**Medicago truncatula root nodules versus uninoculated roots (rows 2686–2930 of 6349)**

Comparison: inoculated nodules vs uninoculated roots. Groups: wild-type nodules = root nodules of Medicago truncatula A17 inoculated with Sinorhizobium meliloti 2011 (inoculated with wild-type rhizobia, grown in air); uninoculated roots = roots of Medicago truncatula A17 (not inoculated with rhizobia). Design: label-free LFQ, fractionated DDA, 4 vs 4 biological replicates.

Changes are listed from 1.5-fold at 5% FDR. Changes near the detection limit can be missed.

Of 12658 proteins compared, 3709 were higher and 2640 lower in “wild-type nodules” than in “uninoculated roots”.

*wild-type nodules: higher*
Metal-dependent phosphohydrolase (25480606) [A0A072TGE2] | 3.6x, 4/4 agree, q=3e-05
ATP-dependent 6-phosphofructokinase (G7IHY5) | 3.6x, 4/4 agree, q=4e-07
Kinesin motor catalytic domain protein (11411607) [G7J7R5] | 3.6x, 4/4 agree, q=2e-05
Putative tetraspanin/Peripherin (11430158) [G7LJJ7] | 3.6x, 3/3 agree, q=0.0003
Putative histidine decarboxylase (11423584) [G7IL92] | 3.6x, 4/4 agree, q=4e-06
Transcription factor jumonji (JmjC) domain protein (A0A072U5J2) | 3.6x, 4/4 agree, q=7e-05
Uncharacterized protein (B7FMC3) | 3.6x, 4/4 agree, q=4e-05
Fatty acid 2-hydroxylase-like protein (G7IML5) | 3.5x, 4/4 agree, q=0.0002
Phospholipase D family protein (ID:35966894) from Sinorhizobium meliloti | 3.5x, 4/4 agree, q=0.02
Cytochrome P450 family protein (A0A072U0A1) | 3.5x, 4/4 agree, q=3e-05
Lipid transfer protein (MTR_3g083760) [A0A072UZK3] | 3.5x, 3/3 agree, q=0.002
Starch synthase, chloroplastic/amyloplastic (11427675) [G7KKU7] | 3.4x, 4/4 agree, q=3e-06
Ankyrin repeat 13C-like protein (25486172) [A0A072V5H0] | 3.4x, 4/4 agree, q=0.009
Cation-transporting ATPase (25489896) [A0A072V2S7] | 3.4x, 4/4 agree, q=7e-07
Nucleoredoxin, putative (11442519) [G7J5V1] | 3.4x, 4/4 agree, q=5e-05
Microtubule-associated protein 70-1 (11434516) [G7L7L2] | 3.4x, 4/4 agree, q=2e-05
Protein-L-isoaspartate O-methyltransferase (25489529) [A0A072UYZ4] | 3.4x, 4/4 agree, q=2e-05
Uncharacterized protein (MTR_4g112890) [A0A072URT2] | 3.4x, 4/4 agree, q=0.009
10 kDa chaperonin (groES5) from Sinorhizobium meliloti | 3.4x, 4/4 agree, q=0.004
Alpha/beta hydrolase fold protein (11429819) [G7I6Z9] | 3.4x, 4/4 agree, q=0.0002
Glycoside hydrolase family 1 protein (A0A072THL1) | 3.4x, 4/4 agree, q=1e-05
putative aldehyde dehydrogenase (ID:35968373) from Sinorhizobium meliloti | 3.4x, 4/4 agree, q=0.007
Inositol polyphosphate multikinase (11446924) [G7LCN0] | 3.4x, 4/4 agree, q=0.0005
Signal peptide peptidase-like protein (MTR_1g100980) [G7IAL9] | 3.4x, 4/4 agree, q=0.0001
Cell division FtsZ-like protein (11419527) [G7J1F3] | 3.4x, 4/4 agree, q=3e-05
Endonuclease/exonuclease/phosphatase family protein (A0A072V4H3) | 3.4x, 4/4 agree, q=0.0004
Glucose-6-phosphate/phosphate translocator-like protein (11421702) [G7J1A0] | 3.3x, 4/4 agree, q=4e-06
Multidrug resistance protein ABC transporter family protein (11436663) [G7K4H3] | 3.3x, 4/4 agree, q=3e-06
GDP-fucose O-fucosyltransferase-like protein (11405540) [G7JIV4] | 3.3x, 4/4 agree, q=0.0001
Protein transport protein Sec61 subunit beta (11419972) [G7JIA6] | 3.3x, 3/3 agree, q=0.001
Asparagine synthetase [glutamine-hydrolyzing] (G7JZK0) | 3.3x, 4/4 agree, q=1e-06
Fiber protein Fb34 (25487379) [I3T1H7] | 3.3x, 4/4 agree, q=2e-05
PfkB family carbohydrate kinase (11415100) [G7IC32] | 3.3x, 4/4 agree, q=0.0005
Cytochrome P450 family 81 protein (25488209) [A0A072V5R8] | 3.3x, 4/4 agree, q=0.05
Kinesin motor catalytic domain protein (G7JIM7) | 3.3x, 4/4 agree, q=9e-05
Putative major sperm protein (MSP) (11428421) [G7JYK1] | 3.3x, 4/4 agree, q=0.0001
Ion channel POLLUX (MTR_2g005870) [G7IN96] | 3.3x, 4/4 agree, q=0.0005
PHD finger protein, putative (11420802) [G7IEB7] | 3.3x, 4/4 agree, q=0.0002
Cationic amino acid transporter-like protein (A0A072TU60) | 3.3x, 4/4 agree, q=0.02
THO1-MOS11 C-terminal domain-containing protein (11435245) [G7L0P2] | 3.3x, 4/4 agree, q=0.001
ADP,ATP carrier protein (25491350) [A0A072UGB8] | 3.3x, 4/4 agree, q=3e-06
Emp24/gp25L/p24 family protein (11427422) [G7L9I3] | 3.3x, 4/4 agree, q=0.005
Indole-3-glycerol phosphate synthase (G7KH34) | 3.2x, 4/4 agree, q=3e-06
Flavin-containing monooxygenase (MTR_2g450310) [A0A072V8F1] | 3.2x, 4/4 agree, q=0.0007
Ferrochelatase (11429865) [G7J7L6] | 3.2x, 4/4 agree, q=0.006
Alkaline/neutral invertase (11408526) [G7IAG4] | 3.2x, 4/4 agree, q=4e-06
DENN (AEX-3) domain protein (A0A072V2V8) | 3.2x, 4/4 agree, q=3e-05
Fatty acyl-CoA reductase (25492296) [A0A072ULF3] | 3.2x, 4/4 agree, q=0.0003
Protein DETOXIFICATION (25496619) [A0A072ULE3] | 3.2x, 4/4 agree, q=0.006
U2 snRNP auxiliary factor large subunit (A0A072VED3) | 3.2x, 4/4 agree, q=0.0003
Glycosyltransferase (25486435) [A0A072V6Q4] | 3.2x, 4/4 agree, q=0.03
Heavy metal transport/detoxification superfamily protein (25492402) [A0A072UJX7] | 3.2x, 4/4 agree, q=0.004
Serrate RNA effector molecule-like protein (MTR_8g043980) [G7L6Z3] | 3.2x, 4/4 agree, q=2e-05
60S ribosomal protein L39-3 (11435427) [G7J9X2] | 3.2x, 4/4 agree, q=0.009
Putative polyribonucleotide nucleotidyltransferase (11446401) [G7JBD3] | 3.2x, 4/4 agree, q=0.0001
Glutathione S-transferase (25501802) [A0A072U4C4] | 3.1x, 4/4 agree, q=0.0006
Putative polar-amino-acid-transporting ATPase (11421924) [G7IEZ3] | 3.1x, 4/4 agree, q=4e-05
HhH-GPD base excision DNA repair family protein (MTR_7g103680) [A0A072U329] | 3.1x, 4/4 agree, q=0.001
Putative immunoglobulin E-set, protein-tyrosine phosphatase, phosphoglucan phosphatase DSP4 (25484855) [A0A072VN06] | 3.1x, 4/4 agree, q=2e-06
Putative nucleotide-binding alpha-beta plait domain-containing protein (G7J7H7) | 3.1x, 4/4 agree, q=1e-05
Carboxypeptidase (G7KX01) | 3.1x, 4/4 agree, q=0.002
Thioredoxin (25487349) [I3RZT7] | 3.1x, 3/3 agree, q=1e-05
Protein RER1 (G7K592) | 3.1x, 4/4 agree, q=0.0004
LBP/BPI/CETP family, carboxy-terminal domain protein (11430477) [G7K7F5] | 3.1x, 4/4 agree, q=0.0001
DUF1764 domain protein (MTR_4g088585) [A0A072UNS8] | 3.1x, 4/4 agree, q=0.01
Heterogeneous nuclear ribonucleoprotein (11439103) [G7J263] | 3.1x, 4/4 agree, q=3e-05
Putative uridine kinase (A0A072UMH7) | 3.1x, 4/4 agree, q=3e-05
Long-chain fatty acyl CoA ligase, putative (11409239) [G7I8F2] | 3.1x, 4/4 agree, q=6e-05
Nudix hydrolase-like protein (G7IK84) | 3.1x, 4/4 agree, q=0.0007
B-type cell cycle switch protein ccs52A (CCS52A) [Q9M7I2] | 3.1x, 4/4 agree, q=0.01
Uncharacterized protein (25493755) [A0A072UR57] | 3.1x, 4/4 agree, q=0.001
Acyl-coenzyme A oxidase (25501936) [A0A072TTY6] | 3x, 4/4 agree, q=6e-07
DUF1639 family protein (11406897) [G7JHQ0] | 3x, 3/3 agree, q=0.0008
Glyceraldehyde-3-phosphate dehydrogenase (G7IQT0) | 3x, 4/4 agree, q=3e-06
Acyl thioesterase-like protein (11432468) [G7JB53] | 3x, 4/4 agree, q=0.04
Casein kinase I-like protein (A0A072U2M8) | 3x, 4/4 agree, q=6e-05
Cytokinin oxidase/dehydrogenase-like protein (11431926) [G7I912] | 3x, 4/4 agree, q=0.01
Putative translocation protein Sec62 (11443180) [G7IYA2] | 3x, 4/4 agree, q=0.0008
Uncharacterized protein (11443315) [G7IFH4] | 3x, 4/4 agree, q=0.01
Laccase (11410085) [G7JZP3] | 3x, 4/4 agree, q=7e-06
Putative thiol-disulphide oxidoreductase DCC (11434785) [Q2HUB7] | 3x, 4/4 agree, q=2e-05

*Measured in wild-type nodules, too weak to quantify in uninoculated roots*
Putative aminotransferase (ID:35935435) | 4/4 replicates
putative signal peptide protein (ID:35968759) | 4/4 replicates
Transmembrane protein, putative (MTR_5g064915) from Medicago truncatula | 4/4 replicates
hypothetical protein (ID:35965732) | 4/4 replicates
hypothetical protein (ID:35967591) | 4/4 replicates
Putative S-formylglutathione hydrolase (ID:35967089) | 4/4 replicates
hypothetical protein (ID:35965677) | 4/4 replicates
Putative penicillin-binding protein (ID:35968782) | 4/4 replicates
hypothetical protein (ID:35965518) | 4/4 replicates
Putative succinate-semialdehyde dehydrogenase (NAD(P)+) protein (gabD2) | 4/4 replicates
Putative hydrolase (ID:35917876) | 4/4 replicates
hypothetical protein (ID:35937426) | 4/4 replicates
Putative transcriptional regulator (exsI) | 4/4 replicates
Putative response regulator (ID:35934956) | 4/4 replicates
putative Precorrin-6A synthase (deacetylating) (cobF) | 4/4 replicates
putative transmembrane protein (ID:35968413) | 4/4 replicates
Phospholipase A1 (11446242) from Medicago truncatula | 4/4 replicates
hypothetical protein (ID:35966607) | 4/4 replicates
olsB | 4/4 replicates
putative glucose dehydrogenase (pyrroloquinoline-quinone) protein (gcd) | 4/4 replicates
hypothetical protein (ID:35965979) | 4/4 replicates
Cell division protein (ftsZ1) | 4/4 replicates
Putative para-aminobenzoate synthase component 1 (pabB) | 4/4 replicates
putative DNA primase (dnaG) | 4/4 replicates
hypothetical protein (ID:35969188) | 4/4 replicates
hypothetical protein (ID:35937682) | 4/4 replicates
Putative amino acid-binding periplasmic protein precursor (ID:35965961) | 4/4 replicates
putative methyl-accepting chemotaxis protein (mcpZ) | 4/4 replicates
Putative elongation factor G (fusA2) | 4/4 replicates
Flagellin A (flaA) | 4/4 replicates
Sulfate-transporting ATPase (cysA2) | 4/4 replicates
putative DNA polymerase III,epsilon chain (dnaQ) | 4/4 replicates
Putative transcriptional regulator,GntR family protein (ID:35938180) | 4/4 replicates
Putative histidine phosphotransferase (chpT) | 4/4 replicates
putative porphobilinogen deaminase (hemC) | 4/4 replicates
hypothetical protein (ID:35920390) | 4/4 replicates
putative deoxyuridine 5-triphosphate nucleotidohydrolase (dut) | 4/4 replicates
hypothetical protein (ID:35968616) | 4/4 replicates
NADP-specific glutamate dehydrogenase (gdhA) | 4/4 replicates
Putative tRNA (guanine-N(7)-)-methyltransferase (trmB) | 4/4 replicates
hypothetical protein (ID:35965337) | 4/4 replicates
Putative adenylate cyclase (cyaF1) | 4/4 replicates
Putative carboxynorspermidine decarboxylase (nspC) | 4/4 replicates
dihydroxy-acid dehydratase (ID:35916515) | 4/4 replicates
Hypothetical protein (ID:35967802) | 4/4 replicates
Putative regulatory protein,possibly two-component response regulator (ID:35938030) | 4/4 replicates
Transcription regulator lysR family (ID:35967898) | 4/4 replicates
Alpha-galactosidase (ID:35937722) | 4/4 replicates
putative phosphoribosylaminoimidazole carboxylase ATPase subunit (purK) | 4/4 replicates
Putative sugar kinase (iolC) | 4/4 replicates
putative tRNA delta2-isopentenylpyrophosphate transferase (miaA) | 4/4 replicates
Cation/H+ exchanger 3 (MTR_1g045870) from Medicago truncatula | 4/4 replicates
putative cobalamin biosynthesis transmembrane protein (cobD) | 4/4 replicates
Putative L-sorbosone dehydrogenase,NADP dependent protein (ID:35973409) | 4/4 replicates
putative glutaminase A (glsA) | 4/4 replicates
alpha/beta hydrolase fold protein (ID:35920586) | 4/4 replicates
Glutamine amidotransferase (ID:35973075) | 4/4 replicates
Putative organic acid ABC transporter,periplasmic solute-binding component (ID:35968583) | 4/4 replicates
Nodule Cysteine-Rich (NCR) secreted peptide (MTR_3g053570) from Medicago truncatula | 4/4 replicates
nosF | 4/4 replicates
Transcription regulator AraC family (ID:35967906) | 4/4 replicates
Nicotianamine synthase-like protein (11405947) from Medicago truncatula | 4/4 replicates
hypothetical protein (ID:35966713) | 4/4 replicates
putative transmembrane protein (ID:35966620) | 4/4 replicates
Putative methyltransferase (ID:35935657) | 4/4 replicates
Nodule Cysteine-Rich (NCR) secreted peptide (MTR_6g044562) from Medicago truncatula | 4/4 replicates
putative transmembrane protein (ID:35967339) | 4/4 replicates
putative deoxyribose-phosphate aldolase (deoC) | 4/4 replicates
Putative purine nucleoside phosphorylase (deoD) | 4/4 replicates
hypothetical protein (ID:35937428) | 4/4 replicates
hypothetical protein (ID:35968984) | 4/4 replicates
putative transmembrane protein (ID:35973077) | 4/4 replicates
putative transmembrane protein (ID:35967613) | 4/4 replicates
hypothetical protein (ID:35937334) | 4/4 replicates
hypothetical protein (ID:35973065) | 4/4 replicates
Putative ABC transporter ATP-binding protein (ID:35967705) | 4/4 replicates
ABC transporter periplasmic hydroxyproline-binding protein (hypM) | 4/4 replicates
putative transcriptional regulator (ID:35934576) | 4/4 replicates
Putative fructokinase (mak) | 4/4 replicates
hypothetical protein (ID:35936270) | 4/4 replicates
putative transmembrane protein (ID:35966326) | 4/4 replicates
Queuosine biosynthesis protein,probable succinoglycan biosynthesis regulator (exsB) | 4/4 replicates

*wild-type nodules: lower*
Calcium-dependent kinase family protein (MTR_1g026075) [A0A072VDZ0] | 2.8x, 4/4 agree, q=0.0004
Protein disulfide isomerase (PDI)-like protein (25501353) [A0A072U2K5] | 2.8x, 4/4 agree, q=0.001
Cysteine-rich receptor-kinase-like protein (11417211) [G7I596] | 2.8x, 3/3 agree, q=0.0002
Peroxidase (11441645) [G7JCW8] | 2.8x, 4/4 agree, q=0.0003
Aquaporin protein PIP1 (PIP1) [Q946J9] | 2.8x, 4/4 agree, q=3e-05
Hsp20/alpha crystallin family protein (11420904) [G7KHG5] | 2.8x, 4/4 agree, q=0.0001
NB-ARC domain disease resistance protein (25482383) [A0A072VEK4] | 2.8x, 4/4 agree, q=0.008
LRR receptor-like kinase (11418737) [G7KK02] | 2.8x, 4/4 agree, q=1e-05
Multi-copper oxidase-like protein (11435614) [G7KX02] | 2.8x, 4/4 agree, q=0.001
Polygalacturonase/glycoside hydrolase family protein (11431564) [G7IUV8] | 2.8x, 4/4 agree, q=1e-05
Phospholipase D (11435279) [Q2HUA3] | 2.8x, 4/4 agree, q=2e-05
3,4-dihydroxy-2-butanone 4-phosphate synthase (G7JCR5) | 2.8x, 4/4 agree, q=0.0002
Serine/Threonine-kinase SAPK1-like protein (25489677) [A0A072V0R0] | 2.7x, 4/4 agree, q=0.0001
Germin-like protein (11425078) [G7I5N4] | 2.7x, 4/4 agree, q=0.002
Putative WEB family protein (11432316) [G7J6D1] | 2.7x, 4/4 agree, q=4e-05
3-oxo-5-alpha-steroid 4-dehydrogenase (A0A072TW90) | 2.7x, 4/4 agree, q=0.0004
Cytochrome P450 family 82 protein (11424803) [G7KJE1] | 2.7x, 4/4 agree, q=2e-05
Orcinol O-methyltransferase (11416981) [G7KFJ3] | 2.7x, 4/4 agree, q=0.001
Plant acid phosphatase (25484381) [A0A072VLF9] | 2.7x, 4/4 agree, q=0.0001
Isoflavone 4-O-methyltransferase (MTR_4g088190) [A0A072UNK8] | 2.7x, 4/4 agree, q=0.0007
LRR receptor-like kinase (11435322) [G7K0W0] | 2.7x, 4/4 agree, q=0.0001
Phospholipase A1 (11444700) [G7JPP4] | 2.7x, 4/4 agree, q=0.0008
FAD-binding berberine family protein (11420001) [G7IMM5] | 2.7x, 4/4 agree, q=0.0001
MFS transporter (11429901) [G7IUL3] | 2.7x, 4/4 agree, q=0.002
LRR receptor-like kinase (A0A072USY8) | 2.7x, 4/4 agree, q=6e-05
Carboxy-terminal region remorin (G7JXW7) | 2.7x, 4/4 agree, q=0.003
Putative zinc/iron permease (B7FI47) | 2.7x, 2/2 agree, q=0.004
Lactoylglutathione lyase-like protein (MTR_4g132270) [G7JJ88] | 2.7x, 4/4 agree, q=1e-05
LRR receptor-like kinase (MTR_4g095012) [A0A072UP99] | 2.7x, 4/4 agree, q=0.0003
4-hydroxyphenylpyruvate dioxygenase (HPD) [Q56H33] | 2.7x, 4/4 agree, q=5e-05
Major intrinsic protein (MIP) family transporter (G7KC21) | 2.7x, 4/4 agree, q=6e-05
Anaerobic nitrite reductase Glb1-3 (Glb1-3) [A0A072TK64] | 2.7x, 4/4 agree, q=0.001
Receptor-like kinase (25482580) [A0A072VGD0] | 2.7x, 4/4 agree, q=0.0002
Glycoside hydrolase family 79 amino-terminal domain protein (25488361) [A0A072VIG5] | 2.7x, 4/4 agree, q=8e-05
Glutathione S-transferase, amino-terminal domain protein (G7LB15) | 2.7x, 4/4 agree, q=0.0006
Beta-D-glucoside glucohydrolase (25495860) [A0A072U752] | 2.7x, 3/3 agree, q=0.005
Chitinase (Class I) / Hevein (MTR_3g118390) [G7J999] | 2.7x, 4/4 agree, q=4e-05
Glycosyltransferase (25500973) [A0A072TNB8] | 2.7x, 4/4 agree, q=0.0001
Serine/Threonine kinase, plant-type protein, putative (11446209) [G7JK03] | 2.7x, 4/4 agree, q=8e-05
Glycerophosphoryl diester phosphodiesterase family protein (A0A072UFI3) | 2.7x, 4/4 agree, q=2e-05
Disease resistance protein (CC-NBS-LRR class) family protein (11407870) [G7K9D4] | 2.7x, 3/3 agree, q=0.02
Pmr5/Cas1p GDSL/SGNH-like acyl-esterase family protein (25487772) [A0A072VCD5] | 2.7x, 4/4 agree, q=7e-05
Potassium transporter (A0A072VGY3) | 2.7x, 4/4 agree, q=0.0001
Histidine phosphotransfer protein (11421382) [A2Q3H8] | 2.7x, 4/4 agree, q=0.003
Putative Rhodanese-like domain-containing protein (G7IGQ0) | 2.7x, 4/4 agree, q=0.0006
Germin-like protein (11419922) [G7L6U9] | 2.7x, 4/4 agree, q=0.0004
Probable 6-phosphogluconolactonase (25482355) [A0A072VQL3] | 2.7x, 4/4 agree, q=2e-05
S1/P1 nuclease family protein (G7ILF4) | 2.7x, 4/4 agree, q=0.001
Putative Gnk2-like domain-containing protein (11442119) [G7KG39] | 2.7x, 4/4 agree, q=0.0001
Glycoside hydrolase family 3 protein (11426255) [G7KF67] | 2.7x, 4/4 agree, q=0.0002
Cytochrome P450 family protein (A0A072UY40) | 2.7x, 4/4 agree, q=0.0002
Tyrosine kinase family protein (25488866) [A0A072UVS1] | 2.7x, 4/4 agree, q=2e-05
Putative sieve element occlusion (25489527) [A0A072UZM7] | 2.7x, 4/4 agree, q=0.0001
Putative universal stress protein A (G7KHM7) | 2.7x, 4/4 agree, q=1e-05
Putative amino acid transporter, transmembrane domain-containing protein (11416523) [G7K191] | 2.7x, 4/4 agree, q=0.01
Drug resistance transporter-like ABC domain protein (MTR_2g102670) [G7IMF5] | 2.7x, 4/4 agree, q=0.0001
LRR receptor-like kinase (G7K3F2) | 2.7x, 4/4 agree, q=0.0002
Epoxide hydrolase (A0A072TSN0) | 2.7x, 4/4 agree, q=3e-06
DUF946 family protein (11445525) [A2Q3B6] | 2.7x, 4/4 agree, q=0.001
Class-10 pathogenesis-related protein 1 (PR10-1) [P93333] | 2.7x, 4/4 agree, q=6e-05
12-oxophytodienoate reductase-like protein (11441456) [G7K3S2] | 2.7x, 4/4 agree, q=0.006
Putative major sperm protein (MSP) (11416476) [G7IR65] | 2.7x, 4/4 agree, q=0.005
Cysteine-rich RLK (Receptor-like kinase) protein (A0A072W108) | 2.6x, 4/4 agree, q=0.0002
Macrophage migration inhibition factor-like protein (11420392) [G7JKL0] | 2.6x, 4/4 agree, q=0.0004
Cytochrome P450 family 71 protein (25496871) [A0A072UBT0] | 2.6x, 4/4 agree, q=0.0006
Alpha-L-fucosidase (MTR_4g127370) [G7JUA1] | 2.6x, 3/3 agree, q=0.009
Putative oxidoreductase (25494012) [A0A072USZ2] | 2.6x, 4/4 agree, q=0.01
Peroxidase (25496290) [A0A072UAE2] | 2.6x, 4/4 agree, q=0.0001
DUF538 family protein (25498170) [I3SHB0] | 2.6x, 4/4 agree, q=0.0007
Purine transporter, putative (A0A072TMZ2) | 2.6x, 3/3 agree, q=0.007
Cytochrome P450 family 71 protein (25493193) [A0A072UN28] | 2.6x, 4/4 agree, q=0.0002
Phosphopantetheine adenylyltransferase (MTR_8g073890) [G7L9G0] | 2.6x, 4/4 agree, q=1e-05
Flavonol synthase/flavanone 3-hydroxylase (25494677) [A0A072UPY1] | 2.6x, 4/4 agree, q=0.0003
Pathogenesis-related protein bet V I family protein (11405260) [G7L8G2] | 2.6x, 4/4 agree, q=0.0003
Ureidoglycine aminohydrolase (A0A072V0F7) | 2.6x, 4/4 agree, q=0.0008
NAD(P)-binding rossmann-fold protein (25485063) [A0A072VNU0] | 2.6x, 4/4 agree, q=1e-05
Putative leucine-rich repeat domain, L domain-containing protein (25502078) [A0A072U5G2] | 2.6x, 4/4 agree, q=0.001
Fumarylacetoacetase (11411049) [Q2HT34] | 2.6x, 4/4 agree, q=3e-06
Glycoside hydrolase family 1 protein (G7KKR4) | 2.6x, 3/3 agree, q=0.004
Cysteine-rich RLK (Receptor-like kinase) protein (11422123) [G7IKM1] | 2.6x, 3/3 agree, q=0.001
Putative PH domain-containing protein (11446564) [G7KIE5] | 2.6x, 4/4 agree, q=5e-06
Sugar porter (SP) family MFS transporter (25499032) [A0A072U1Q7] | 2.6x, 2/2 agree, q=0.006